Gallus gallus RFC5 (Replication factor C subunit 5) [A0A1L1RNZ5]

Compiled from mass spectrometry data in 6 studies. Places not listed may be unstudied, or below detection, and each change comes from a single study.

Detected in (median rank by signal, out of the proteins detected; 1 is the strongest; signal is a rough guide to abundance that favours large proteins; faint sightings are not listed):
chondrogenic micromass culture	rank 1000 of 5900 (1 study)
DT40 cells	rank 1200 of 5100 (2 studies, 660 to 1800)
midbrain	rank 1500 of 5800 (1 study)
liver	rank 3400 of 5300 (1 study)
bursa of Fabricius (Gallus gallus with Reticuloendotheliosis virus)	rank 3600 of 5600 (1 study)

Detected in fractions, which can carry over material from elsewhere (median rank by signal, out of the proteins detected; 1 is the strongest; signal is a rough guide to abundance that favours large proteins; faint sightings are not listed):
DT40 cells, chromatin	rank 550 of 4200 (1 study)

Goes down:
day 15 vs day 1 of chondrogenic culture — chondrogenic micromass cultures from chicken embryonic limb bud chondroprogenitor cells — 3.1x (n=3)
day 6 vs day 1 of chondrogenic culture — chondrogenic micromass cultures from chicken embryonic limb bud chondroprogenitor cells — 1.9x (n=3)